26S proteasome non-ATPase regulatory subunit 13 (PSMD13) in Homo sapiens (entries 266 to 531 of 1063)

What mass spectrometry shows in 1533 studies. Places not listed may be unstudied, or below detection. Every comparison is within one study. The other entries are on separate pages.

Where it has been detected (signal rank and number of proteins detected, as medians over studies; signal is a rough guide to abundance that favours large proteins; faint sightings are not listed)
- brain microvascular endothelial cells  no. 580 of 4900 (5 studies, 520 to 620)
- OE33 cells  no. 560 of 4600 (2 studies, 420 to 710)
- pericytes (Homo sapiens with Human immunodeficiency virus 1 with Severe acute respiratory syndrome coronavirus 2)  no. 670 of 6500 (1 study)
- SK-OV-3 cells  no. 550 of 4400 (4 studies, 340 to 1200)
- SCC61 cells  no. 480 of 3300 (1 study)
- KBM-7 cells  no. 730 of 7500 (1 study)
- SQ20B cells  no. 480 of 3200 (1 study)
- SK-N-BE(2) cells  no. 680 of 6600 (2 studies, 600 to 760)
- LOUCY cells  no. 510 of 3600 (1 study)
- skin-derived mast cells  no. 540 of 4100 (1 study)
- T24 cells  no. 560 of 4400 (4 studies, 210 to 1200)
- hepatic stellate cells  no. 680 of 6400 (1 study)
- gastric cancer cell lines  no. 740 of 7500 (1 study)
- cardiac endothelial cells  no. 780 of 8400 (1 study)
- WPMY-1 cells  no. 470 of 3100 (1 study)
- internal thoracic artery endothelial cells  no. 470 of 3000 (1 study)
- SW1710 cells  no. 430 of 2500 (1 study)
- THP-1 cells (Homo sapiens with Semliki Forest virus)  no. 600 of 4900 (1 study)
- Huh7 cells (Homo sapiens with SARS coronavirus)  no. 690 of 6500 (1 study)
- MCF7 cells  no. 560 of 4200 (37 studies, middle half 480 to 780)
- H9 embryonic stem cells  no. 580 of 4600 (1 study)
- WI-38 cells  no. 430 of 2500 (1 study)
- breast milk  no. 190 of 460 (1 study)
- skin organoid epidermis  no. 730 of 7100 (1 study)
- Huh7 cells  no. 720 of 6900 (13 studies, middle half 600 to 870)
- kidney endothelial cells  no. 800 of 8500 (1 study)
- naive T cells  no. 640 of 5400 (1 study)
- HEK293 cells  no. 640 of 5400 (53 studies, middle half 500 to 760)
- RD cells (Homo sapiens with Enterovirus A71)  no. 440 of 2600 (1 study)
- head and neck squamous cell carcinoma tumor  no. 840 of 9200 (1 study)
- NCI-H1568 cells  no. 740 of 7200 (1 study)
- A375R cells  no. 660 of 5600 (1 study)
- LM2 cells  no. 750 of 7400 (1 study)
- lung endothelial cells  no. 810 of 8500 (1 study)
- RPTEC/TERT1 cells  no. 510 of 3300 (2 studies, 460 to 550)
- blood  no. 410 of 2200 (2 studies, 160 to 660)
- cortical neurons  no. 410 of 2200 (1 study)
- DU145 cells  no. 690 of 6200 (2 studies, 650 to 740)
- A-498 cells  no. 640 of 5300 (2 studies, 490 to 800)
- prostate tumor xenograft  no. 340 of 1500 (1 study)
- LUHMES cells  no. 600 of 4700 (2 studies, 470 to 740)
- T47D cells  no. 580 of 4300 (8 studies, middle half 470 to 620)
- Ramos cells  no. 590 of 4500 (5 studies, 430 to 790)
- thymus  no. 490 of 3100 (1 study)
- IGROV1 cells  no. 640 of 5200 (1 study)
- HUVEC  no. 690 of 6000 (7 studies, 420 to 1400)
- fibroblasts (Homo sapiens with Murine respirovirus)  no. 760 of 7300 (1 study)
- SW480 and SW620 cells  no. 540 of 3700 (1 study)
- HSMM-C3 cells  no. 570 of 4100 (1 study)
- ERα-CALUX cells  no. 610 of 4700 (1 study)
- WM-266-4 cells  no. 440 of 2500 (1 study)
- HEK293A cells  no. 590 of 4400 (1 study)
- HEK293 Flp-In cells  no. 820 of 8400 (1 study)
- THP-1 cells (Homo sapiens with Mycobacterium marinum)  no. 490 of 3100 (1 study)
- MelJuSo cells  no. 640 of 5000 (2 studies, 430 to 840)
- MKL-1 cells (Homo sapiens with Merkel cell polyomavirus)  no. 560 of 3900 (1 study)
- NCI-H660 cells  no. 870 of 9500 (1 study)
- OCI-AML3 cells  no. 590 of 4300 (3 studies, 580 to 610)
- iPSC-derived podocytes  no. 520 of 3400 (1 study)
- intestinal epithelial cell monolayers  no. 670 of 5500 (1 study)
- JHOC-5 cells  no. 750 of 6900 (2 studies, 590 to 900)
- P12-ICHIKAWA cells  no. 520 of 3300 (1 study)
- iPSC-derived cortical neurons  no. 670 of 5500 (2 studies, 620 to 730)
- Huh7 xenograft tumor (Homo sapiens with Mus musculus)  no. 600 of 4400 (1 study)
- HFF-1 cells (Homo sapiens with Human betaherpesvirus 5)  no. 650 of 5100 (1 study)
- bone marrow leukemic blasts  no. 420 of 2200 (1 study)
- hematopoietic stem cells  no. 540 of 3500 (1 study)
- liver spheroids  no. 560 of 3700 (2 studies, 540 to 570)
- transplanted colon organoids  no. 630 of 4700 (1 study)
- 451Lu cells  no. 580 of 4000 (1 study)
- 22Rv1 cells  no. 660 of 5100 (9 studies, middle half 630 to 910)
- SUP-T1 cells  no. 480 of 2700 (2 studies, 430 to 530)
- intestinal organoid monolayers (Homo sapiens with microbial community)  no. 730 of 6300 (1 study)
- H460 cells  no. 640 of 4800 (2 studies, 360 to 920)
- A549 cells (Homo sapiens with Severe acute respiratory syndrome coronavirus 2)  no. 590 of 4100 (4 studies, 240 to 1200)
- liver endothelial cells  no. 850 of 8400 (1 study)
- medulloblastoma  no. 810 of 7700 (2 studies, 750 to 880)
- astrocytes (Homo sapiens with Severe acute respiratory syndrome coronavirus 2)  no. 690 of 5600 (1 study)
- A431/CCKBR cells  no. 550 of 3500 (1 study)
- pheochromocytoma cells  no. 560 of 3600 (1 study)
- Expi293F cells  no. 540 of 3400 (1 study)
- colon goblet cells  no. 760 of 6800 (1 study)
- meibomian gland carcinoma cells  no. 570 of 3800 (1 study)
- synovial fibroblasts  no. 720 of 6000 (1 study)
- Calu-3 cells  no. 800 of 7400 (2 studies, 780 to 830)
- HBEC3-KT cells  no. 630 of 4600 (1 study)
- NCI-H1975 cells  no. 690 of 5500 (2 studies, 650 to 730)
- Patu-T cells  no. 490 of 2800 (1 study)
- SCC13 cells  no. 620 of 4400 (1 study)
- SiHa cells (Homo sapiens with Human papillomavirus type 16)  no. 580 of 3900 (1 study)
- HEK293T cells  no. 670 of 5100 (48 studies, middle half 560 to 880)
- luminal progenitor cells  no. 720 of 5800 (1 study)
- chronic lymphocytic leukemia cells  no. 580 of 3800 (3 studies, 410 to 970)
- myoblasts  no. 490 of 2700 (2 studies, 390 to 580)
- H226 cells  no. 530 of 3100 (1 study)
- activated CD4+ T cells  no. 550 of 3400 (1 study)
- MDA-MB-231 cells  no. 610 of 4100 (40 studies, middle half 430 to 770)
- HCC1937 cells  no. 600 of 4100 (1 study)
- LM3 cells  no. 690 of 5300 (1 study)
- hTERT-BJ-5ta fibroblasts  no. 460 of 2300 (1 study)
- pericytes (Homo sapiens with Severe acute respiratory syndrome coronavirus 2)  no. 760 of 6500 (1 study)
- fibroblasts  no. 720 of 5700 (6 studies, 520 to 900)
- embryo  no. 330 of 1200 (1 study)
- blood outgrowth endothelial cells  no. 880 of 8300 (1 study)
- HPB-ALL cells  no. 550 of 3200 (1 study)
- BT-549 cells  no. 740 of 5900 (4 studies, 570 to 810)
- mesenchymal stem cells  no. 670 of 4800 (4 studies, 440 to 780)
- C-28/I2 cells  no. 600 of 3800 (1 study)
- HepG2 cells  no. 740 of 5800 (21 studies, middle half 580 to 1100)
- BeWo b30 cells  no. 620 of 4000 (1 study)
- iPSC-derived cardiomyocytes  no. 660 of 4600 (8 studies, middle half 590 to 820)
- melanoma  no. 830 of 7300 (3 studies, 280 to 1300)
- Hep3B2.1-7 cells  no. 790 of 6600 (1 study)
- HCT-15 cells  no. 750 of 5900 (2 studies, 460 to 1000)
- LX-2 cells  no. 830 of 7300 (2 studies, 610 to 1100)
- dermal microvascular endothelial cells  no. 800 of 6700 (2 studies, 470 to 1100)
- Panc-1 cells  no. 600 of 3800 (8 studies, middle half 490 to 980)
- astrocytes (Homo sapiens with Human immunodeficiency virus 1 with Severe acute respiratory syndrome coronavirus 2)  no. 730 of 5600 (1 study)
- myospheres  no. 490 of 2500 (1 study)
- BT-474 cells  no. 750 of 5800 (4 studies, 650 to 1300)
- HLE-B3 cells  no. 670 of 4600 (1 study)
- Ishikawa cells  no. 720 of 5400 (2 studies, 650 to 790)
- HEK293T cells (Homo sapiens with Severe acute respiratory syndrome coronavirus 2)  no. 710 of 5200 (1 study)
- NCI-H23 cells  no. 730 of 5400 (2 studies, 560 to 890)
- NCI-H2030 cells  no. 740 of 5600 (2 studies, 560 to 920)
- UPMD2 cells  no. 560 of 3200 (1 study)
- embryoid bodies  no. 840 of 7200 (1 study)
- oocytes  no. 430 of 1900 (1 study)
- red blood cells  no. 280 of 800 (4 studies, 240 to 470)
- medulloblastoma tumor  no. 900 of 8300 (1 study)
- SK-HEP-1 cells  no. 600 of 3600 (1 study)
- SK-N-SH cells (Homo sapiens with West Nile virus)  no. 560 of 3200 (1 study)
- SNU-387 cells  no. 790 of 6300 (2 studies, 780 to 800)
- stem cell-derived cardiomyocyte aggregates  no. 630 of 4000 (1 study)
- SNU-423 cells  no. 810 of 6600 (1 study)
- iPSC-derived neurons  no. 820 of 6800 (6 studies, 410 to 1100)
- MIA PaCa-2 cells  no. 710 of 5100 (13 studies, middle half 570 to 780)
- iPSC-derived midbrain dopaminergic neurons  no. 830 of 6800 (2 studies, 700 to 950)
- bone marrow mesenchymal stromal cells  no. 700 of 4800 (2 studies, 640 to 760)
- ALL-SIL cells  no. 580 of 3300 (1 study)
- NT2 cells  no. 790 of 6100 (2 studies, 700 to 870)
- A2780 cells  no. 790 of 6100 (4 studies, 540 to 970)
- SK-N-SH cells (Homo sapiens with Japanese encephalitis virus)  no. 570 of 3200 (1 study)
- CD8+ T cell clones  no. 540 of 2800 (1 study)
- RD cells  no. 890 of 7700 (2 studies, 830 to 950)
- MDA-MB-415 cells  no. 640 of 4000 (1 study)
- keratinocytes  no. 650 of 4100 (6 studies, 280 to 1300)
- MM.1S cells  no. 770 of 5600 (8 studies, middle half 600 to 840)
- HSB-2 cells  no. 590 of 3300 (1 study)
- BxPC-3 cells  no. 590 of 3300 (3 studies, 590 to 700)
- intrahepatic cholangiocarcinoma cell lines  no. 530 of 2700 (1 study)
- hippocampal graft (Homo sapiens with Mus musculus)  no. 890 of 7600 (1 study)
- endothelial colony forming cells  no. 940 of 8300 (1 study)
- RERF-LC-KJ cells  no. 590 of 3300 (1 study)
- 2-cell embryo  no. 800 of 6100 (1 study)
- MRC-5 cells  no. 710 of 4700 (2 studies, 430 to 980)
- dentate gyrus  no. 720 of 4900 (1 study)
- PL45 cells  no. 510 of 2500 (1 study)
- Capan-2 cells  no. 510 of 2400 (3 studies, 460 to 560)
- teratoma  no. 600 of 3400 (1 study)
- HMC3 cells  no. 930 of 8100 (2 studies, 430 to 1400)
- neural progenitor cells  no. 650 of 4000 (6 studies, 260 to 1000)
- jejunal enteroids  no. 850 of 6700 (1 study)
- astrocytes  no. 660 of 4000 (3 studies, 550 to 700)
- PNT1A cells  no. 760 of 5300 (1 study)
- MOLM-13 cells  no. 720 of 4800 (4 studies, 520 to 890)
- OMM2.5 cells  no. 600 of 3400 (1 study)
- cytotrophoblast progenitor cells  no. 560 of 2900 (1 study)
- retinal pigment epithelium  no. 880 of 7100 (1 study)
- bone marrow mesenchymal progenitor cells  no. 620 of 3500 (1 study)
- SW1463 cells  no. 970 of 8600 (1 study)
- iPSC-derived astrocytes  no. 870 of 6800 (4 studies, 640 to 2200)
- iPSC-derived midbrain progenitor cells  no. 860 of 6700 (1 study)
- skeletal muscle myotubes  no. 620 of 3400 (2 studies, 480 to 760)
- neural stem cells  no. 970 of 8400 (2 studies, 630 to 1300)
- AC16 cells  no. 850 of 6500 (2 studies, 720 to 990)
- KM12 cells  no. 790 of 5500 (2 studies, 730 to 840)
- iPSC-derived cardiomyocyte differentiation culture  no. 700 of 4400 (1 study)
- dental pulp stem cells  no. 700 of 4400 (1 study)
- C-33 A cells  no. 390 of 1400 (1 study)
- testis  no. 660 of 3900 (2 studies, 660 to 670)
- umbilical vein endothelial cells  no. 690 of 4100 (6 studies, 450 to 920)
- HPAF-II cells  no. 560 of 2700 (3 studies, 530 to 750)
- skin tumor  no. 870 of 6500 (1 study)
- NCI-H838 cells  no. 600 of 3100 (1 study)
- BEAS-2B cells  no. 770 of 5100 (2 studies, 700 to 850)
- 143B cells  no. 730 of 4500 (1 study)
- T-REx-293 cells  no. 910 of 7100 (2 studies, 660 to 1200)
- SK-N-SH cells  no. 620 of 3300 (1 study)
- SGBS preadipocytes  no. 550 of 2600 (1 study)
- foreskin fibroblasts  no. 590 of 3000 (3 studies, 310 to 670)
- Tig120 fibroblasts  no. 640 of 3500 (1 study)
- granulosa cells  no. 690 of 4000 (4 studies, 420 to 760)
- myoblasts (Homo sapiens with Zika virus)  no. 630 of 3300 (1 study)
- dermal fibroblasts  no. 800 of 5300 (10 studies, middle half 510 to 1300)
- microglia  no. 930 of 7200 (1 study)
- MCF10A cells  no. 740 of 4500 (10 studies, middle half 480 to 920)
- ovarian tumor  no. 940 of 7300 (3 studies, 700 to 1300)
- NCI-H1650 cells  no. 640 of 3300 (1 study)
- Huh7 cells (Homo sapiens with Severe acute respiratory syndrome coronavirus 2)  no. 850 of 5900 (2 studies, 510 to 1200)
- ovarian carcinoma  no. 730 of 4400 (1 study)
- THP-1 cells  no. 730 of 4400 (20 studies, middle half 550 to 970)
- THP-1 macrophages  no. 700 of 4000 (10 studies, middle half 460 to 740)
- esophageal epithelium  no. 550 of 2500 (1 study)
- premotor cortex  no. 670 of 3700 (1 study)
- Hs 578T cells  no. 830 of 5600 (2 studies, 740 to 930)
- skin fibroblasts  no. 710 of 4100 (9 studies, middle half 520 to 1000)
- NB1 cells  no. 1000 of 8300 (2 studies, 940 to 1100)
- prefrontal cortex  no. 1000 of 8500 (1 study)
- OVCAR-3 cells  no. 960 of 7300 (3 studies, 950 to 980)
- neurons  no. 850 of 5800 (1 study)
- EA.hy926 cells  no. 990 of 7900 (2 studies, 910 to 1100)
- adipose-derived stem cells  no. 620 of 3100 (1 study)
- liver metastasis  no. 940 of 7000 (1 study)
- H1299 cells  no. 960 of 7300 (3 studies, 810 to 1400)
- D283 Med cells  no. 1100 of 9600 (1 study)
- Merkel cell carcinoma xenograft tumor (Homo sapiens with Mus musculus)  no. 1200 of 11000 (1 study)
- HK-2 cells (Homo sapiens with Severe acute respiratory syndrome coronavirus 2)  no. 740 of 4300 (1 study)
- HaCaT cells (Homo sapiens with Human alphaherpesvirus 1)  no. 860 of 5800 (1 study)
- paraganglioma  no. 660 of 3500 (1 study)
- regulatory T cells  no. 630 of 3100 (1 study)
- TIG-3 cells  no. 920 of 6700 (1 study)
- TEX cells  no. 930 of 6800 (1 study)
- double-positive cells  no. 860 of 5800 (1 study)
- RPMI-8226 cells  no. 890 of 6200 (2 studies, 770 to 1000)
- PeTa cells  no. 690 of 3700 (1 study)
- peripheral blood leukocytes  no. 720 of 4100 (1 study)
- adipocytes  no. 700 of 3700 (2 studies, 490 to 900)
- craniopharyngioma  no. 680 of 3600 (1 study)
- tumor  no. 900 of 6200 (1 study)
- HPAC cells  no. 560 of 2400 (3 studies, 460 to 690)
- RC-K8 cells  no. 1000 of 7800 (1 study)
- HMEC-1 cells  no. 660 of 3300 (1 study)
- SUIT-2 cells  no. 550 of 2300 (2 studies, 440 to 650)
- anterior lens capsule  no. 850 of 5500 (1 study)
- AGS cells  no. 830 of 5300 (3 studies, 800 to 1000)
- HFFF2 cells  no. 940 of 6700 (1 study)
- VM-Cub-1 cells  no. 560 of 2400 (1 study)
- B-ALL cells  no. 490 of 1800 (1 study)
- MRC-5 cells (Homo sapiens with Simian adenovirus Y25 with Severe acute respiratory syndrome coronavirus 2)  no. 890 of 5900 (1 study)
- fibroblasts (Homo sapiens with Human betaherpesvirus 5)  no. 960 of 6900 (1 study)
- Huh1 cells  no. 890 of 5900 (2 studies, 740 to 1000)
- trophectoderm-like cells  no. 1100 of 8600 (1 study)
- trophectoderm stem cells  no. 640 of 3000 (1 study)
- OVSAHO cells  no. 820 of 5000 (1 study)
- HT-29 cells  no. 980 of 7100 (6 studies, 490 to 2000)
- induced regulatory T cells  no. 690 of 3500 (1 study)
- brainstem organoids  no. 640 of 3000 (1 study)
- glioblastoma stem cells  no. 640 of 2900 (2 studies, 350 to 920)
- PSN1 cells  no. 1100 of 8900 (1 study)
- LN-18 cells  no. 560 of 2300 (1 study)
- BT40 cells  no. 810 of 4600 (1 study)
- articular chondrocytes  no. 1000 of 7200 (1 study)
- left atrium  no. 860 of 5300 (1 study)
- skeletal muscle organoids  no. 360 of 920 (1 study)
- prostate cancer organoids  no. 1000 of 7100 (1 study)
- AML cells  no. 910 of 5800 (4 studies, 380 to 1200)
- NCI-H292 cells  no. 540 of 2000 (1 study)
- pancreatic tumor  no. 860 of 5100 (4 studies, 720 to 970)
- BT12 cells  no. 580 of 2400 (1 study)
- CD3+ T cells  no. 670 of 3100 (1 study)
- iPSC-derived microglia  no. 830 of 4800 (4 studies, 580 to 1200)
- SUIT-2.028 cells  no. 500 of 1700 (1 study)
- menstrual blood-derived mesenchymal stem cells  no. 430 of 1300 (1 study)
- conventional CD4+ T cells  no. 660 of 3000 (1 study)
- H4 cells  no. 870 of 5100 (1 study)